Maob (Amine oxidase [flavin-containing] B) in Rattus norvegicus

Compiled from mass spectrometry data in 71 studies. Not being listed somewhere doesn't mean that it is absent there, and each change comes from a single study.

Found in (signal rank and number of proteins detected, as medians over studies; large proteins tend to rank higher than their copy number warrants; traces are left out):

• INS-1E cells | #200 of 6300 (2 studies, 150 to 250)
• ependymal cells | #130 of 1100 (1 study)
• neurointermediate lobe of pituitary | #340 of 7400 (2 studies, 330 to 350)
• liver | #260 of 3000 (14 studies, middle half 210 to 310)
• medial prefrontal cortex | #340 of 4500 (1 study)
• frontal cortex | #440 of 5800 (2 studies, 420 to 460)
• nucleus accumbens | #540 of 5900 (2 studies, 470 to 610)
• primary hepatocytes | #340 of 2200 (1 study)
• INS-1 cells | #580 of 5000 (1 study)
• hippocampus | #530 of 4200 (10 studies, middle half 440 to 830)
• cochlea | #380 of 2000 (1 study)
• heart | #570 of 4300 (6 studies, 320 to 3200)
• trigeminal ganglion | #610 of 4800 (1 study)
• lung | #640 of 5100 (3 studies, 480 to 1100)
• medial amygdala | #620 of 4500 (1 study)
• R28 cells | #630 of 4200 (1 study)
• INS-1 832/13 cells | #560 of 3200 (1 study)
• cerebellar white matter | #760 of 4900 (1 study)
• neocortex | #630 of 3300 (1 study)
• cerebellum molecular layer | #800 of 5100 (1 study)
• lateral septum | #740 of 3800 (1 study)
• brain | #690 of 3200 (9 studies, middle half 650 to 880)
• kidney tubules | #1000 of 5900 (1 study)
• spinal cord | #1000 of 5500 (4 studies, 850 to 1300)
• liver microtissues | #440 of 880 (1 study)
• glomerulus | #1300 of 6200 (1 study)
• left ventricle | #1400 of 5400 (1 study)
• right atrium | #1500 of 5700 (1 study)
• left atrium | #1500 of 5600 (1 study)
• right ventricle | #1500 of 5300 (1 study)
• biotube graft | #860 of 1600 (1 study)
• kidney | #1600 of 5100 (5 studies, 1300 to 2800)
• spinal dorsal horn | #950 of 1700 (1 study)
• bone marrow mesenchymal stromal cells | #2100 of 7300 (1 study)
• cerebral cortex | #1500 of 3900 (1 study)
• ovary | #1200 of 2400 (1 study)
• prostate | #1900 of 3900 (1 study)
• testis | #2000 of 3100 (3 studies, 1700 to 3200)
• cortical neurons | #3200 of 4700 (1 study)

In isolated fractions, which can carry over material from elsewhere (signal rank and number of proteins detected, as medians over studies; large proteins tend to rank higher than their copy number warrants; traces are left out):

• INS-1E cells, membranes | #72 of 9300 (1 study)
• frontal cortex, synaptosomes | #240 of 6700 (1 study)
• hippocampus, synaptoneurosomes | #340 of 3800 (1 study)
• INS-1E cells, nucleus | #590 of 9300 (1 study)
• liver, microsomes | #450 of 5400 (1 study)
• striatum, membranes | #320 of 2400 (1 study)
• hippocampus, synaptosomes | #330 of 2100 (1 study)
• prefrontal cortex, synaptosomes | #320 of 1800 (1 study)

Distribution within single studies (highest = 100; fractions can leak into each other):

• heart 100, liver 90, brain 25, lung 19, down to testis 4
• lung 100, kidney 26, testis 23
• liver 100, brain 46, testis 11, kidney 11
• fractions of INS-1E cells: membranes 100, whole 36, nucleus 25, cytoplasm 1

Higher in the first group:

• hypoxia-ischemia with placebo vs sham surgery [right brain hemisphere of postnatal day 7 Wistar rat pups]: 1.6-fold (n=12)

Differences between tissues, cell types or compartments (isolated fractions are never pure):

• brain vs liver [Rattus norvegicus]: 2.3-fold lower (n=3)
• cytoplasm vs total lysate [Rattus norvegicus INS-1E cells]: 100-fold lower (n=3)
• membrane fraction vs total lysate [Rattus norvegicus INS-1E cells]: 2.3-fold higher (n=3)
• nucleus vs total lysate [Rattus norvegicus INS-1E cells]: 1.5-fold lower (n=3)
• kidney vs lung [Rattus norvegicus]: 3.9-fold lower (n=8, technical repeats)
• kidney vs liver [Rattus norvegicus]: 9.2-fold lower (n=3)
• liver vs brain [Rattus norvegicus]: 3.5-fold higher (n=8, technical repeats)
• lung vs kidney [Rattus norvegicus]: 3.5-fold higher (n=4)
• testis vs liver, both fresh frozen [Rattus norvegicus]: 11-fold lower (n=4)
• testis vs liver [Rattus norvegicus]: 8.3-fold lower (n=3)